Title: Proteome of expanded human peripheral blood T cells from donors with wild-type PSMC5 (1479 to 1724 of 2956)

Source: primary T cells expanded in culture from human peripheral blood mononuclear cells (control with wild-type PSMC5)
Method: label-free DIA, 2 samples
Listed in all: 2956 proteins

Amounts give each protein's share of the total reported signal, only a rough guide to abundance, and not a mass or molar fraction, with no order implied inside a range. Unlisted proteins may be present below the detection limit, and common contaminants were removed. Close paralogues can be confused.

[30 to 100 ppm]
ABHD10 (Palmitoyl-protein thioesterase ABHD10, mitochondrial) [Q9NUJ1]
ABI1 (Abl interactor 1) [Q8IZP0]
AGK (Acylglycerol kinase, mitochondrial) [Q53H12]
AHCYL1 (S-adenosylhomocysteine hydrolase-like protein 1) [O43865]
ALAD (Delta-aminolevulinic acid dehydratase) [P13716]
ANKFY1 (Rabankyrin-5) [Q9P2R3]
AP3S1 (AP-3 complex subunit sigma-1) [Q92572]
ARFGAP2 (ADP-ribosylation factor GTPase-activating protein 2) [Q8N6H7]
ARPC1A (Actin-related protein 2/3 complex subunit 1A) [Q92747]
ARRB2 (Beta-arrestin-2) [P32121]
ASAH1 (Acid ceramidase) [Q13510]
ASNS (Asparagine synthetase [glutamine-hydrolyzing]) [P08243]
ATG5 (Autophagy protein 5) [Q9H1Y0]
ATXN10 (Ataxin-10) [Q9UBB4]
ATXN2L (Ataxin-2-like protein) [Q8WWM7]
BABAM1 (BRISC and BRCA1-A complex member 1) [Q9NWV8]
BCL2 (Apoptosis regulator Bcl-2) [P10415]
BCL2L1 (Bcl-2-like protein 1) [Q07817]
BROX (BRO1 domain-containing protein BROX) [Q5VW32]
CD82 (CD82 antigen) [P27701]
CHMP2A (Charged multivesicular body protein 2a) [O43633]
CIAO2B (Cytosolic iron-sulfur assembly component 2B) [Q9Y3D0]
CLPP (ATP-dependent Clp protease proteolytic subunit, mitochondrial) [Q16740]
CMAS (N-acylneuraminate cytidylyltransferase) [Q8NFW8]
COMMD6 (COMM domain-containing protein 6) [Q7Z4G1]
COMT (Catechol O-methyltransferase) [P21964]
COPS2 (COP9 signalosome complex subunit 2) [P61201]
CPT1A (Carnitine O-palmitoyltransferase 1, liver isoform) [P50416]
CREB1 (Cyclic AMP-responsive element-binding protein 1) [P16220]
CTDP1 (RNA polymerase II subunit A C-terminal domain phosphatase) [Q9Y5B0]
CTNNBL1 (Beta-catenin-like protein 1) [Q8WYA6]
CYB5B (Cytochrome b5 type B) [O43169]
CYFIP2 (Cytoplasmic FMR1-interacting protein 2) [Q96F07]
CYTH1 (Cytohesin-1) [Q15438]
DARS2 (Aspartate--tRNA ligase, mitochondrial) [Q6PI48]
DCTN3 (Dynactin subunit 3) [O75935]
DDI2 (Protein DDI1 homolog 2) [Q5TDH0]
DDX42 (ATP-dependent RNA helicase DDX42) [Q86XP3]
DERA (Deoxyribose-phosphate aldolase) [Q9Y315]
DFFA (DNA fragmentation factor subunit alpha) [O00273]
DNAJC3 (DnaJ homolog subfamily C member 3) [Q13217]
DNAJC8 (DnaJ homolog subfamily C member 8) [O75937]
DYNC1LI2 (Cytoplasmic dynein 1 light intermediate chain 2) [O43237]
EIF1AX (Eukaryotic translation initiation factor 1A, X-chromosomal) [P47813]
EIF4E2 (Eukaryotic translation initiation factor 4E type 2) [O60573]
EIF4G2 (Eukaryotic translation initiation factor 4 gamma 2) [P78344]
EMG1 (Ribosomal RNA small subunit methyltransferase NEP1) [Q92979]
ENSA (Alpha-endosulfine) [O43768]
EPS15L1 (Epidermal growth factor receptor substrate 15-like 1) [Q9UBC2]
EXOSC1 (Exosome complex component CSL4) [Q9Y3B2]
FAF1 (FAS-associated factor 1) [Q9UNN5]
FARSA (Phenylalanine--tRNA ligase alpha subunit) [Q9Y285]
FAS (Tumor necrosis factor receptor superfamily member 6) [P25445]
FBXL8 (F-box/LRR-repeat protein 8) [Q96CD0]
FBXO6 (F-box only protein 6) [Q9NRD1]
FHIP2A (FHF complex subunit HOOK interacting protein 2A) [Q5W0V3]
FIP1L1 (Pre-mRNA 3'-end-processing factor FIP1) [Q6UN15]
FSCN1 (Fascin) [Q16658]
FTH1 (Ferritin heavy chain) [P02794]
FXR1 (RNA-binding protein FXR1) [P51114]
GALK2 (N-acetylgalactosamine kinase) [Q01415]
GALT (Galactose-1-phosphate uridylyltransferase) [P07902]
GBP2 (Guanylate-binding protein 2) [P32456]
GCDH (Glutaryl-CoA dehydrogenase, mitochondrial) [Q92947]
GCHFR (GTP cyclohydrolase 1 feedback regulatory protein) [P30047]
GCN1 (Stalled ribosome sensor GCN1) [Q92616]
GIMAP5 (GTPase IMAP family member 5) [Q96F15]
GIMAP7 (GTPase IMAP family member 7) [Q8NHV1]
GIT1 (ARF GTPase-activating protein GIT1) [Q9Y2X7]
GLB1 (Beta-galactosidase) [P16278]
GLMN (Glomulin) [Q92990]
GLUL (Glutamine synthetase) [P15104]
GMDS (GDP-mannose 4,6 dehydratase) [O60547]
GOLPH3 (Golgi phosphoprotein 3) [Q9H4A6]
GPD1L (Glycerol-3-phosphate dehydrogenase 1-like protein) [Q8N335]
GRHPR (Glyoxylate reductase/hydroxypyruvate reductase) [Q9UBQ7]
GRK2 (Beta-adrenergic receptor kinase 1) [P25098]
GTF2B (Transcription initiation factor IIB) [Q00403]
HDAC2 (Histone deacetylase 2) [Q92769]
HDHD2 (Haloacid dehalogenase-like hydrolase domain-containing protein 2) [Q9H0R4]
HIBADH (3-hydroxyisobutyrate dehydrogenase, mitochondrial) [P31937]
HIRIP3 (HIRA-interacting protein 3) [Q9BW71]
HMGCL (Hydroxymethylglutaryl-CoA lyase, mitochondrial) [P35914]
HOPX (Homeodomain-only protein) [Q9BPY8]
HPCAL1 (Hippocalcin-like protein 1) [P37235]
HTATIP2 (Protein HTATIP2) [Q9BUP3]
HUWE1 (E3 ubiquitin-protein ligase HUWE1) [Q7Z6Z7]
IAH1 (Isoamyl acetate-hydrolyzing esterase 1 homolog) [Q2TAA2]
IDH3G (Isocitrate dehydrogenase [NAD] subunit gamma, mitochondrial) [P51553]
IGF2R (Cation-independent mannose-6-phosphate receptor) [P11717]
IKBKB (Inhibitor of nuclear factor kappa-B kinase subunit beta) [O14920]
IKBKG (NF-kappa-B essential modulator) [Q9Y6K9]
ILK (Scaffold protein ILK) [Q13418]
IRF3 (Interferon regulatory factor 3) [Q14653]
ISY1 (Pre-mRNA-splicing factor ISY1 homolog) [Q9ULR0]
ITPA (Inosine triphosphate pyrophosphatase) [Q9BY32]
IWS1 (Protein IWS1 homolog) [Q96ST2]
KIF11 (Kinesin-like protein KIF11) [P52732]
KIF5B (Kinesin-1 heavy chain) [P33176]
KLC1 (Kinesin light chain 1) [Q07866]
LARS1 (Leucine--tRNA ligase, cytoplasmic) [Q9P2J5]
LCMT1 (Leucine carboxyl methyltransferase 1) [Q9UIC8]
LRCH4 (Leucine-rich repeat and calponin homology domain-containing protein 4) [O75427]
LRRC59 (Leucine-rich repeat-containing protein 59) [Q96AG4]
LSM1 (U6 snRNA-associated Sm-like protein LSm1) [O15116]
LSM12 (Protein LSM12) [Q3MHD2]
LUC7L3 (Luc7-like protein 3) [O95232]
MAX (Protein max) [P61244]
MCMBP (Mini-chromosome maintenance complex-binding protein) [Q9BTE3]
MESD (LRP chaperone MESD) [Q14696]
MGST3 (Glutathione S-transferase 3, mitochondrial) [O14880]
MMP25 (Matrix metalloproteinase-25) [Q9NPA2]
MOB4 (MOB-like protein phocein) [Q9Y3A3]
MRPL49 (Large ribosomal subunit protein mL49) [Q13405]
MTCH2 (Mitochondrial carrier homolog 2) [Q9Y6C9]
MX1 (Interferon-induced GTP-binding protein Mx1) [P20591]
NCAPG (Condensin complex subunit 3) [Q9BPX3]
NCSTN (Nicastrin) [Q92542]
NDUFA10 (NADH dehydrogenase [ubiquinone] 1 alpha subcomplex subunit 10, mitochondrial) [O95299]
NDUFA11 (NADH dehydrogenase [ubiquinone] 1 alpha subcomplex subunit 11) [Q86Y39]
NDUFA13 (NADH dehydrogenase [ubiquinone] 1 alpha subcomplex subunit 13) [Q9P0J0]
NDUFA3 (NADH dehydrogenase [ubiquinone] 1 alpha subcomplex subunit 3) [O95167]
NDUFAF3 (NADH dehydrogenase [ubiquinone] 1 alpha subcomplex assembly factor 3) [Q9BU61]
NDUFB8 (NADH dehydrogenase [ubiquinone] 1 beta subcomplex subunit 8, mitochondrial) [O95169]
NEK9 (Serine/threonine-protein kinase Nek9) [Q8TD19]
NENF (Neudesin) [Q9UMX5]
NIP7 (60S ribosome subunit biogenesis protein NIP7 homolog) [Q9Y221]
NIPSNAP2 (Protein NipSnap homolog 2) [O75323]
NIT1 (Deaminated glutathione amidase) [Q86X76]
NQO2 (Ribosyldihydronicotinamide dehydrogenase [quinone]) [P16083]
NUP133 (Nuclear pore complex protein Nup133) [Q8WUM0]
NUP88 (Nuclear pore complex protein Nup88) [Q99567]
OGA (Protein O-GlcNAcase) [O60502]
OSBP (Oxysterol-binding protein 1) [P22059]
OSGEP (tRNA N6-adenosine threonylcarbamoyltransferase) [Q9NPF4]
OVCA2 (Esterase OVCA2) [Q8WZ82]
PAF1 (RNA polymerase II-associated factor 1 homolog) [Q8N7H5]
PAIP1 (Polyadenylate-binding protein-interacting protein 1) [Q9H074]
PAPSS1 (Bifunctional 3'-phosphoadenosine 5'-phosphosulfate synthase 1) [O43252]
PARP4 (Protein mono-ADP-ribosyltransferase PARP4) [Q9UKK3]
PCBD1 (Pterin-4-alpha-carbinolamine dehydratase) [P61457]
PCYT1A (Choline-phosphate cytidylyltransferase A) [P49585]
PCYT2 (Ethanolamine-phosphate cytidylyltransferase) [Q99447]
PDE6D (Retinal rod rhodopsin-sensitive cGMP 3',5'-cyclic phosphodiesterase subunit delta) [O43924]
PDLIM1 (PDZ and LIM domain protein 1) [O00151]
PELP1 (Proline-, glutamic acid- and leucine-rich protein 1) [Q8IZL8]
PICALM (Phosphatidylinositol-binding clathrin assembly protein) [Q13492]
PIP4K2A (Phosphatidylinositol 5-phosphate 4-kinase type-2 alpha) [P48426]
PLCG1 (1-phosphatidylinositol 4,5-bisphosphate phosphodiesterase gamma-1) [P19174]
PLEKHO2 (Pleckstrin homology domain-containing family O member 2) [Q8TD55]
PLIN3 (Perilipin-3) [O60664]
PMM2 (Phosphomannomutase 2) [O15305]
PMPCA (Mitochondrial-processing peptidase subunit alpha) [Q10713]
POLR2L (DNA-directed RNA polymerases I, II, and III subunit RPABC5) [P62875]
PPM1B (Protein phosphatase 1B) [O75688]
PPP4R2 (Serine/threonine-protein phosphatase 4 regulatory subunit 2) [Q9NY27]
PRF1 (Perforin-1) [P14222]
PRKCA (Protein kinase C alpha type) [P17252]
PRPF31 (U4/U6 small nuclear ribonucleoprotein Prp31) [Q8WWY3]
PRPF8 (Pre-mRNA-processing-splicing factor 8) [Q6P2Q9]
PSD4 (PH and SEC7 domain-containing protein 4) [Q8NDX1]
PSTPIP1 (Proline-serine-threonine phosphatase-interacting protein 1) [O43586]
PTPN11 (Tyrosine-protein phosphatase non-receptor type 11) [Q06124]
PUDP (Pseudouridine-5'-phosphatase) [Q08623]
PYGB (Glycogen phosphorylase, brain form) [P11216]
RAB27A (Ras-related protein Rab-27A) [P51159]
RABGGTA (Geranylgeranyl transferase type-2 subunit alpha) [Q92696]
RANBP2 (E3 SUMO-protein ligase RanBP2) [P49792]
RASA3 (Ras GTPase-activating protein 3) [Q14644]
RASSF5 (Ras association domain-containing protein 5) [Q8WWW0]
RBBP5 (Retinoblastoma-binding protein 5) [Q15291]
RBM10 (RNA-binding protein 10) [P98175]
RBM17 (Splicing factor 45) [Q96I25]
RBM4 (RNA-binding protein 4) [Q9BWF3]
RFC4 (Replication factor C subunit 4) [P35249]
RHOT2 (Mitochondrial Rho GTPase 2) [Q8IXI1]
RIPK1 (Receptor-interacting serine/threonine-protein kinase 1) [Q13546]
RO60 (RNA-binding protein RO60) [P10155]
RSU1 (Ras suppressor protein 1) [Q15404]
RUFY1 (RUN and FYVE domain-containing protein 1) [Q96T51]
RUNX3 (Runt-related transcription factor 3) [Q13761]
SARS2 (Serine--tRNA ligase, mitochondrial) [Q9NP81]
SASH3 (SAM and SH3 domain-containing protein 3) [O75995]
SCFD1 (Sec1 family domain-containing protein 1) [Q8WVM8]
SDCBP (Syntenin-1) [O00560]
SEC16A (Protein transport protein Sec16A) [O15027]
SEC22B (Vesicle-trafficking protein SEC22b) [O75396]
SEC23IP (SEC23-interacting protein) [Q9Y6Y8]
SEC24D (Protein transport protein Sec24D) [O94855]
SERPINA3 (Alpha-1-antichymotrypsin) [P01011]
SH2D2A (SH2 domain-containing protein 2A) [Q9NP31]
SH3GLB1 (Endophilin-B1) [Q9Y371]
SH3GLB2 (Endophilin-B2) [Q9NR46]
SHPK (Sedoheptulokinase) [Q9UHJ6]
SLC25A20 (Mitochondrial carnitine/acylcarnitine carrier protein) [O43772]
SLC3A2 (Amino acid transporter heavy chain SLC3A2) [P08195]
SLC4A1AP (Kanadaptin) [Q9BWU0]
SMC2 (Structural maintenance of chromosomes protein 2) [O95347]
SMCHD1 (Structural maintenance of chromosomes flexible hinge domain-containing protein 1) [A6NHR9]
SNRPA (U1 small nuclear ribonucleoprotein A) [P09012]
SNX17 (Sorting nexin-17) [Q15036]
SORL1 (Sortilin-related receptor) [Q92673]
SSU72 (RNA polymerase II subunit A C-terminal domain phosphatase SSU72) [Q9NP77]
STAT4 (Signal transducer and activator of transcription 4) [Q14765]
STK38 (Serine/threonine-protein kinase 38) [Q15208]
STOM (Stomatin) [P27105]
SYNGR2 (Synaptogyrin-2) [O43760]
TAB1 (TGF-beta-activated kinase 1 and MAP3K7-binding protein 1) [Q15750]
TAP1 (Antigen peptide transporter 1) [Q03518]
TBC1D10C (Carabin) [Q8IV04]
TBC1D15 (TBC1 domain family member 15) [Q8TC07]
TBCD (Tubulin-specific chaperone D) [Q9BTW9]
TBK1 (Serine/threonine-protein kinase TBK1) [Q9UHD2]
TCOF1 (Treacle protein) [Q13428]
TFRC (Transferrin receptor protein 1) [P02786]
TIMM8A (Mitochondrial import inner membrane translocase subunit Tim8 A) [O60220]
TIMM8B (Mitochondrial import inner membrane translocase subunit Tim8 B) [Q9Y5J9]
TMA7 (Translation machinery-associated protein 7) [Q9Y2S6]
TMED4 (Transmembrane emp24 domain-containing protein 4) [Q7Z7H5]
TMEM33 (Transmembrane protein 33) [P57088]
TNPO3 (Transportin-3) [Q9Y5L0]
TOM1 (Target of Myb1 membrane trafficking protein) [O60784]
TRAPPC3 (Trafficking protein particle complex subunit 3) [O43617]
TRIM25 (E3 ubiquitin/ISG15 ligase TRIM25) [Q14258]
TRIM26 (Tripartite motif-containing protein 26) [Q12899]
TRMT112 (Multifunctional methyltransferase subunit TRM112-like protein) [Q9UI30]
TRNT1 (CCA tRNA nucleotidyltransferase 1, mitochondrial) [Q96Q11]
TST (Thiosulfate sulfurtransferase) [Q16762]
UBAP2L (Ubiquitin-associated protein 2-like) [Q14157]
UBE2G1 (Ubiquitin-conjugating enzyme E2 G1) [P62253]
UBE2L6 (Ubiquitin/ISG15-conjugating enzyme E2 L6) [O14933]
UBL5 (Ubiquitin-like protein 5) [Q9BZL1]
UBLCP1 (Ubiquitin-like domain-containing CTD phosphatase 1) [Q8WVY7]
UBQLN4 (Ubiquilin-4) [Q9NRR5]
UPF1 (Regulator of nonsense transcripts 1) [Q92900]
USP47 (Ubiquitin carboxyl-terminal hydrolase 47) [Q96K76]
USP9X (Ubiquitin carboxyl-terminal hydrolase 9X) [Q93008]
VAV1 (Proto-oncogene vav) [P15498]
VPS18 (Vacuolar protein sorting-associated protein 18 homolog) [Q9P253]
VPS28 (Vacuolar protein sorting-associated protein 28 homolog) [Q9UK41]
WBP2 (WW domain-binding protein 2) [Q969T9]
WDR18 (WD repeat-containing protein 18) [Q9BV38]
WDR44 (WD repeat-containing protein 44) [Q5JSH3]
YTHDC1 (YTH domain-containing protein 1) [Q96MU7]
ZBTB8OS (Protein archease) [Q8IWT0]
ZCCHC8 (Zinc finger CCHC domain-containing protein 8) [Q6NZY4]